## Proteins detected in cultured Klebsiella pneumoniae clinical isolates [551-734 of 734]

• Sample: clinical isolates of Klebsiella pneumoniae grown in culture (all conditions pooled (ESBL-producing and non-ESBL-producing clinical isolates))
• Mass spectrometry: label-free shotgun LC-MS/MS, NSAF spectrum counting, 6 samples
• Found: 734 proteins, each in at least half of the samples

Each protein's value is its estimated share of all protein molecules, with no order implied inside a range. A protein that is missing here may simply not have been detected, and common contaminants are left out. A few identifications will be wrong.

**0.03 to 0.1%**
Acetyl-coenzyme A carboxylase carboxyl transferase subunit beta (A0A0B5IP69_RAOOR) (accD) [A0A0B5IP69]; Acetyl-coenzyme A synthetase (A0A060VKK5_KLEPN) (acs) [A0A060VKK5]; Amino acid transporter (A0A094ZQ80_KLEAE) (AM345_08040) [A0A094ZQ80]; Aldo/keto reductase (A0A060VFS0_KLEPN) (CWN54_15300) [A0A060VFS0]; D-alanyl-D-alanine carboxypeptidase (A0A086IKQ3_KLEPN) (dacA) [A0A086IKQ3]; Outer membrane porin protein C (A0A0H3G3Q4_KLEAK) (EAE_24205) [A0A0H3G3Q4]; FdoH protein (A0A060VTV4_KLEPN) (fdoH) [A0A060VTV4]; Protein HflC (A0A087FTJ3_KLEVA) (hflC) [A0A087FTJ3]; High frequency lysogenization protein HflD homolog (A0A087FMW3_KLEVA) (hflD) [A0A087FMW3]; Chaperone protein HtpG (A0A060VFF6_KLEPN) (htpG) [A0A060VFF6]; Ketol-acid reductoisomerase (NADP(+)) (A0A060VDX4_KLEPN) (ilvC) [A0A060VDX4]; Autoinducer 2-binding protein LsrB (lsrB) [A6TEB5]; 5-methyltetrahydropteroyltriglutamate--homocysteine methyltransferase (A0A0E1CL71_KLEPN) (metE) [A0A0E1CL71]; Phosphate-binding protein PstS (A0A080SSU6_KLEPN) (pstS) [A0A080SSU6]; ATP-dependent RNA helicase RhlB (A0A0B5IF66_RAOOR) (rhlB) [A0A0B5IF66]; Protein YdgH (A0A0J2GHE4_KLEOX) (SK89_00267) [A0A0J2GHE4].
ATP-dependent Clp protease ATP-binding subunit ClpC (A0A098C5X6_KLEPN) (SM87_05802) [A0A098C5X6]; Succinate-semialdehyde dehydrogenase (NADP+) (A0A0B7GBZ7_KLEVA) (ssdA) [A0A0B7GBZ7]; Cysteine ABC transporter substrate-binding protein (A0A0B5IHC7_RAOOR) (TE10_07270) [A0A0B5IHC7]; Cystine transporter subunit (A0A0B5IN82_RAOOR) (TE10_18630) [A0A0B5IN82]; ThrC protein (A0A060VH49_KLEPN) (thrC) [A0A060VH49]; TolA protein (A0A060VLQ9_KLEPN) (tolA) [A0A060VLQ9]; Ribosome-binding ATPase YchF (A0A087FI53_KLEVA) (ychF) [A0A087FI53]; YdfG protein (A0A060VI66_KLEPN) (ydfG) [A0A060VI66].

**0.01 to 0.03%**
Acetyl-coenzyme A carboxylase carboxyl transferase subunit alpha (A0A0F0Z734_KLEAE) (accA) [A0A0F0Z734]; Pyruvate dehydrogenase E1 component (A0A087FUV3_KLEVA) (aceE) [A0A087FUV3]; Acetyltransferase component of pyruvate dehydrogenase complex (A0A081M2P3_KLEPN) (aceF) [A0A081M2P3]; Aconitate hydratase (A0A060VLI1_KLEPN) (acnA) [A0A060VLI1]; Aconitate hydratase B (A0A081IPB5_KLEPN) (acnB) [A0A081IPB5]; Aldehyde-alcohol dehydrogenase (A0A060VRE6_KLEPN) (adhE) [A0A060VRE6]; Flavin mononucleotide phosphatase (A0A080SU85_KLEPN) (AGG09_13170) [A0A080SU85]; Adenylate cyclase (A0A098CGD6_KLEPN) (AGG09_17785) [A0A098CGD6]; ABC-type thiamine transport system, periplasmic component (A0A060VTG1_KLEPN) (AGG09_25410) [A0A060VTG1]; Spermidine/putrescine ABC transporter (A0A098CB76_KLEPN) (AGG09_27175) [A0A098CB76]; AhpF protein (A0A060VFM4_KLEPN) (ahpF) [A0A060VFM4]; Alanine--tRNA ligase (A0A060VE82_KLEPN) (alaS) [A0A060VE82].
Acetolactate synthase (A0A081M5M6_KLEPN) (alsS) [A0A081M5M6]; Cystine ABC transporter substrate-binding protein (A0A094X7Y6_KLEAE) (AM345_17070) [A0A094X7Y6]; DUF3053 domain-containing protein (A0A094XLG4_KLEAE) (AM345_24995) [A0A094XLG4]; Argininosuccinate synthase (A0A0B7GIN5_KLEVA) (argG) [A0A0B7GIN5]; Argininosuccinate lyase (A0A0B7GDI8_KLEVA) (argH) [A0A0B7GDI8]; AsnB protein (A0A060VK72_KLEPN) (asnB) [A0A060VK72]; Asparagine--tRNA ligase (A0A0B5IJ50_RAOOR) (asnS) [A0A0B5IJ50]; Aspartate ammonia-lyase (A0A0L0AXA2_9ENTR) (aspA) [A0A0L0AXA2]; Vitamin B12 transporter BtuB (A0A1S0W757_KLEPN) (btuB) [A0A1S0W757]; Carbamoyl-phosphate synthase large chain (A0A060VIN6_KLEPN) (carB) [A0A060VIN6]; CbiL protein (A0A060VEG0_KLEPN) (cbiL) [A0A060VEG0]; ATP-dependent Clp protease ATP-binding subunit ClpA (A0A086ISH9_KLEPN) (clpA) [A0A086ISH9].
Chaperone protein ClpB (A0A060VJD2_KLEPN) (clpB) [A0A060VJD2]; Cytidylate kinase (A0A060VG70_KLEPN) (cmk) [A0A060VG70]; Mannose-1-phosphate guanyltransferase (A0A0B7G367_KLEVA) (cpsB) [A0A0B7G367]; Ubiquinol oxidase subunit 2 (A0A087FUI9_KLEVA) (cyoA) [A0A087FUI9]; Periplasmic serine endoprotease DegP-like (A0A060VDC0_KLEPN) (degP) [A0A060VDC0]; 3-oxoacyl-(Acyl-carrier-protein) synthase I (A0A087FQC1_KLEVA) (fabB) [A0A087FQC1]; HTH-type transcriptional repressor FabR (A0A0B5IKP1_RAOOR) (fabR) [A0A0B5IKP1]; Fatty acid metabolism regulator protein (A0A060VR43_KLEPN) (fadR) [A0A060VR43]; Fructose-1,6-bisphosphatase class 1 (A0A0E1CKJ8_KLEPN) (fbp) [A0A0E1CKJ8]; Fumarate reductase flavoprotein subunit (A0A060VJG1_KLEPN) (frdA) [A0A060VJG1]; Fumarate hydratase class I (A0A060VIA2_KLEPN) (fumB) [A0A060VIA2]; UPF0229 protein FXN67_23850 (FXN67_23850) [A0A060VGX9].
Glutamine--fructose-6-phosphate aminotransferase [isomerizing] (A0A080SSI8_KLEPN) (glmS_1) [A0A080SSI8]; Glutamine--tRNA ligase (A0A081M4N1_KLEPN) (glnS) [A0A081M4N1]; Glutamine--tRNA ligase (A0A060VFG1_KLEPN) (glnS) [A0A060VFG1]; Serine hydroxymethyltransferase (A0A087FSG4_KLEVA) (glyA) [A0A087FSG4]; Glycine--tRNA ligase beta subunit (A0A087FU58_KLEVA) (glyS) [A0A087FU58]; 2,3-bisphosphoglycerate-independent phosphoglycerate mutase (A0A087FLS8_KLEVA) (gpmI) [A0A087FLS8]; Glycerol-3-phosphate dehydrogenase (gpsA) [A0A086IFS3]; GsiB protein (A0A060VL46_KLEPN) (gsiB) [A0A060VL46]; GMP synthase [glutamine-hydrolyzing] (A0A0E1CAI7_KLEPN) (guaA) [A0A0E1CAI7]; Inosine-5'-monophosphate dehydrogenase (A0A060VP88_KLEPN) (guaB) [A0A060VP88]; Delta-aminolevulinic acid dehydratase (A0A087FTD7_KLEVA) (hemB) [A0A087FTD7]; Porphobilinogen deaminase (A0A0E1CQX6_KLEPN) (hemC) [A0A0E1CQX6].
ATP-dependent zinc metalloprotease FtsH (A0A0B5IZH9_RAOOR) (hflB) [A0A0B5IZH9]; Protein HflK (A0A087FTJ4_KLEVA) (hflK) [A0A087FTJ4]; ATP-dependent protease ATPase subunit HslU (A0A087FNB9_KLEVA) (hslU) [A0A087FNB9]; Isoleucine--tRNA ligase (A0A060VDM5_KLEPN) (ileS) [A0A060VDM5]; Dihydroxy-acid dehydratase (A0A060VE00_KLEPN) (ilvD) [A0A060VE00]; Catalase-peroxidase (A0A0E1CIC2_KLEPN) (katG) [A0A0E1CIC2]; Catalase-peroxidase (A0A087FI09_KLEVA) (katG) [A0A087FI09]; Glycine betaine-binding protein (A0A0E1CBI0_KLEPN) (KPNJ1_01791) [A0A0E1CBI0]; Fumarate hydratase class I (A0A0E1CJ73_KLEPN) (KPNJ1_02973) [A0A0E1CJ73]; Citrate synthase (A0A0E1CLS0_KLEPN) (KPNJ1_03853) [A0A0E1CLS0]; Lipoprotein (A0A0E1CND2_KLEPN) (KPNJ1_04297) [A0A0E1CND2]; Uncharacterized protein (A0A060VJQ3_KLEPN) (KpST82_0458) [A0A060VJQ3].
3-oxoacyl-[acyl-carrier-protein] synthase 2 (A0A060VGU5_KLEPN) (KpST82_1803) [A0A060VGU5]; Pyridoxal phosphate homeostasis protein (A0A060VEL9_KLEPN) (KpST82_3978) [A0A060VEL9]; Malate synthase (A0A060VJA9_KLEPN) (KpST82_4159) [A0A060VJA9]; Leucine--tRNA ligase (A0A060VK87_KLEPN) (leuS) [A0A060VK87]; L-lactate dehydrogenase (A0A0B7G713_KLEVA) (lldD) [A0A0B7G713]; Lon protease (A0A060VFC8_KLEPN) (lon) [A0A060VFC8]; LsrB protein (A0A060VS07_KLEPN) (lsrB) [A0A060VS07]; Lysine--tRNA ligase (A0A0B5J234_RAOOR) (lysS) [A0A0B5J234]; Lysine--tRNA ligase (A0A087FHM2_KLEVA) (lysU) [A0A087FHM2]; MaeB protein (A0A060VIZ9_KLEPN) (maeB) [A0A060VIZ9]; Glucans biosynthesis protein G (A0A060VN82_KLEPN) (mdoG) [A0A060VN82]; Methionine--tRNA ligase (A0A0B7GHZ0_KLEVA) (metG) [A0A0B7GHZ0].
Methionine--tRNA ligase (A0A0B5IMU2_RAOOR) (metG) [A0A0B5IMU2]; ABC transporter permease (A0A0W8AQT6_KLEPN) (mlaA) [A0A0W8AQT6]; Probable malate:quinone oxidoreductase (A0A0C7KBD7_KLEPN) (mqo_1) [A0A0C7KBD7]; Iron-sulfur cluster carrier protein (A0A087FMR1_KLEVA) (mrp) [A0A087FMR1]; UDP-N-acetylmuramoyl-L-alanyl-D-glutamate--2,6-diaminopimelate ligase (A0A060VIK9_KLEPN) (murE) [A0A060VIK9]; NlpE protein (A0A060VDS8_KLEPN) (nlpE) [A0A060VDS8]; NADH-quinone oxidoreductase subunit C/D (A0A0B7GM12_KLEVA) (nuoC) [A0A0B7GM12]; NADH-quinone oxidoreductase (A0A0B7GH88_KLEVA) (nuoG) [A0A0B7GH88]; Probable cytosol aminopeptidase (A0A087FSH8_KLEVA) (pepA) [A0A087FSH8]; Peptidase B (A0A060VIV6_KLEPN) (pepB) [A0A060VIV6]; Aminopeptidase N (A0A060VN12_KLEPN) (pepN) [A0A060VN12]; Pyruvate formate-lyase (A0A163Y1S2_KLEOX) (pflB) [A0A163Y1S2].
Ornithine/acetylornithine aminotransferase (A0A0C7KLM6_KLEPN) (PMK1_02136) [A0A0C7KLM6]; PrkA family serine protein kinase (A0A0C7KBR8_KLEPN) (PMK1_03571) [A0A0C7KBR8]; Polyribonucleotide nucleotidyltransferase (A0A087FVV8_KLEVA) (pnp) [A0A087FVV8]; Putrescine-binding periplasmic protein (A0A060VG80_KLEPN) (potF) [A0A060VG80]; Phosphoenolpyruvate carboxylase (A0A087FND4_KLEVA) (ppc) [A0A087FND4]; Phosphoenolpyruvate synthase (A0A060VL74_KLEPN) (ppsA) [A0A060VL74]; Peptide chain release factor 2 (A0A060VEI9_KLEPN) (prfB) [A0A060VEI9]; Gamma-glutamyl phosphate reductase (A0A060VF39_KLEPN) (proA) [A0A060VF39]; Glutamate 5-kinase (A0A0B5ID16_RAOOR) (proB) [A0A0B5ID16]; Peptidyl-tRNA hydrolase (A0A0B7G8F7_KLEVA) (pth) [A0A0B7G8F7]; Amidophosphoribosyltransferase (A0A087FQA8_KLEVA) (purF) [A0A087FQA8]; Bifunctional purine biosynthesis protein PurH (A0A060VD75_KLEPN) (purH) [A0A060VD75].
ADP-L-glycero-D-manno-heptose-6-epimerase (A0A0B5IQX7_RAOOR) (rfaD) [A0A0B5IQX7]; Ribosomal RNA large subunit methyltransferase J (A0A098CA98_KLEPN) (rlmJ) [A0A098CA98]; Exoribonuclease 2 (A0A060VLL8_KLEPN) (rnb) [A0A060VLL8]; DNA-directed RNA polymerase subunit beta (A0A060VI37_KLEPN) (rpoB) [A0A060VI37]; DNA-directed RNA polymerase subunit beta' (A0A087FLA6_KLEVA) (rpoC) [A0A087FLA6]; RNA polymerase sigma factor RpoD (A0A060VJW6_KLEPN) (rpoD) [A0A060VJW6]; Uncharacterized protein (A0A145V985_KLEAE) (SAMEA2273401_01521) [A0A145V985]; Serine protein kinase (PrkA protein) (A0A181WQE7_KLEOX) (SAMEA2273741_01548) [A0A181WQE7]; Aminoimidazole riboside kinase (A0A060VMF0_KLEPN) (scrK) [A0A060VMF0]; ScrY protein (A0A060VFW9_KLEPN) (scrY) [A0A060VFW9]; Protein translocase subunit SecA (A0A060VDI1_KLEPN) (secA) [A0A060VDI1]; Phosphoenolpyruvate-protein phosphotransferase (A0A0D1MSY3_KLEAE) (SR38_01075) [A0A0D1MSY3].
APH(3'') family aminoglycoside O-phosphotransferase (A0A0B4ZVF4_KLEPN) (str) [A0A0B4ZVF4]; SucA protein (A0A060VLR8_KLEPN) (sucA) [A0A060VLR8]; Chaperone SurA (A0A060VDM3_KLEPN) (surA) [A0A060VDM3]; L-threonine 3-dehydrogenase (A0A0B7G6Y0_KLEVA) (tdh) [A0A0B7G6Y0]; Oligopeptidase A (A0A0B5IMD1_RAOOR) (TE10_00960) [A0A0B5IMD1]; D-ribose transporter subunit RbsB (A0A0B5IRC7_RAOOR) (TE10_02415) [A0A0B5IRC7]; Succinate-semialdehyde dehydrogenase (A0A0B5IC26_RAOOR) (TE10_05415) [A0A0B5IC26]; ABC transporter ATP-binding protein (A0A0B5IPU7_RAOOR) (TE10_05730) [A0A0B5IPU7]; Membrane protein (A0A0B5IEU8_RAOOR) (TE10_10510) [A0A0B5IEU8]; 5-methyltetrahydropteroyltriglutamate--homocysteine methyltransferase (A0A0B5IW64_RAOOR) (TE10_11670) [A0A0B5IW64]; Pyruvate kinase (A0A0B5ISX3_RAOOR) (TE10_17205) [A0A0B5ISX3]; Phosphoenolpyruvate synthase (A0A0B5IZ53_RAOOR) (TE10_17290) [A0A0B5IZ53].
UTP--glucose-1-phosphate uridylyltransferase (A0A0B5IT16_RAOOR) (TE10_17490) [A0A0B5IT16]; PTS mannose transporter subunit IIAB (A0A0B5IMZ8_RAOOR) (TE10_18175) [A0A0B5IMZ8]; Hydroxymethylpyrimidine kinase (A0A0B5J046_RAOOR) (TE10_19510) [A0A0B5J046]; Peroxidase (A0A0B5J0U5_RAOOR) (TE10_20825) [A0A0B5J0U5]; Phosphomethylpyrimidine synthase (A0A060VGK7_KLEPN) (thiC) [A0A060VGK7]; Threonine--tRNA ligase (A0A087FQ13_KLEVA) (thrS) [A0A087FQ13]; Threonine--tRNA ligase (A0A0B5IVP9_RAOOR) (thrS) [A0A0B5IVP9]; Transketolase (A0A060VIR7_KLEPN) (tktB) [A0A060VIR7]; Periplasmic trehalase (A0A060VKU4_KLEPN) (treA) [A0A060VKU4]; Tryptophan--tRNA ligase (A0A0B5IDN3_RAOOR) (trpS) [A0A0B5IDN3]; Aminotransferase (A0A060VKN8_KLEPN) (tyrB) [A0A060VKN8]; Universal stress protein G (A0A087FN86_KLEVA) (uspG) [A0A087FN86].
Aminotransferase (A0A0D5WWM7_9ENTR) (VW41_15635) [A0A0D5WWM7]; D-ribose transporter subunit RbsB (A0A0D5X0C3_9ENTR) (VW41_23630) [A0A0D5X0C3]; ADP-L-glycero-D-manno-heptose-6-epimerase (A0A0B7G2S5_KLEVA) (waaD) [A0A0B7G2S5]; Multimeric putative translocation channel (A0A024GWC8_KLEPN) (wza) [A0A024GWC8]; Outer membrane protein assembly factor BamA (A0A060VGQ3_KLEPN) (yaeT) [A0A060VGQ3]; Peptidylprolyl isomerase (A0A060VF76_KLEPN) (ybaU) [A0A060VF76]; PhoH family protein (A0A087FNV4_KLEVA) (ybeZ) [A0A087FNV4]; Peroxidase (A0A0B7GH17_KLEVA) (yfeX) [A0A0B7GH17]; tRNA-modifying protein YgfZ (A0A060VKA9_KLEPN) (ygfZ) [A0A060VKA9]; YhbO protein (A0A060VQH7_KLEPN) (yhbO) [A0A060VQH7]; Cof-type HAD-IIB family hydrolase (A0A087FRP5_KLEVA) (yidA) [A0A087FRP5]; Probable GTP-binding protein EngB (A0A087FN20_KLEVA) (yihA) [A0A087FN20].

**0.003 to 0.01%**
RNA-binding transcriptional accessory protein (A0A098CBZ7_KLEPN) (AGG09_15940) [A0A098CBZ7]; Argininosuccinate lyase (A0A0E1CLJ4_KLEPN) (argH) [A0A0E1CLJ4]; Fe(3+) dicitrate transport protein FecA (A0A1V7KLP0_KLEPN) (fecA_2) [A0A1V7KLP0]; Gamma-glutamyltransferase (A0A086IJV0_KLEPN) (ggt) [A0A086IJV0]; 1,4-alpha-glucan branching enzyme GlgB (A0A086ILW0_KLEPN) (glgB) [A0A086ILW0]; DNA gyrase subunit B (A0A080SQT2_KLEPN) (gyrB) [A0A080SQT2]; LPS-assembly protein LptD (C4T9I0_KLEPN) (imp) [C4T9I0]; Beta-galactosidase (A0A085DPL4_KLEPN) (lacZ) [A0A085DPL4]; Polyphosphate kinase (A0A060VQX6_KLEPN) (ppk) [A0A060VQX6]; Peptide chain release factor 3 (A0A060VDQ3_KLEPN) (prfC) [A0A060VDQ3]; Oligopeptidase A (A0A0C7F3L3_KLEPN) (prlC) [A0A0C7F3L3]; Phosphoribosylformylglycinamidine synthase (A0A060VJ32_KLEPN) (purL) [A0A060VJ32]; Ribonuclease E (A0A098C847_KLEPN) (rne) [A0A098C847]; Alpha-1,4 glucan phosphorylase (A0A0B5IDS4_RAOOR) (TE10_00530) [A0A0B5IDS4]; Valine--tRNA ligase (A0A060VR94_KLEPN) (valS) [A0A060VR94].

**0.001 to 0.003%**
HemX protein (A0A060VDV9_KLEPN) (hemX) [A0A060VDV9].